## LOC100783299 – DUF639 domain-containing protein in Glycine max [I1N8B5]

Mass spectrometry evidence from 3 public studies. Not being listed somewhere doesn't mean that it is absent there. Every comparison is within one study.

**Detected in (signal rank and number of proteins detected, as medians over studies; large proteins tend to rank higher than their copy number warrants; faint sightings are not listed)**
  alternative protein food [no. 340 of 4300 (1 study)]
  tofu [no. 350 of 1300 (1 study)]
  tempeh (microbial community with Glycine max) [no. 430 of 1100 (1 study)]
  miso (microbial community with Glycine max) [no. 470 of 1200 (1 study)]
  seed [no. 1800 of 3500 (1 study)]